## Saccharomyces cerevisiae PML1 Pre-mRNA leakage protein 1 [Q07930]

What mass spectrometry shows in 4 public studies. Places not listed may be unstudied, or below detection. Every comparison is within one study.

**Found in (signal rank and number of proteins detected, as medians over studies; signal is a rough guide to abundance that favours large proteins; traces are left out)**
cultured cells [rank 2300 of 4100 (3 studies, 1800 to 2400)]

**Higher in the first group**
desiccated and rehydrated soluble fraction vs total lysate [clarified lysate of Saccharomyces cerevisiae BY4742 cells from log-phase culture]: 3.1-fold (n=3)

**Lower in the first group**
oleate vs glucose as carbon source [whole cells of Saccharomyces cerevisiae strain BY4741]: 2.3-fold (n=4)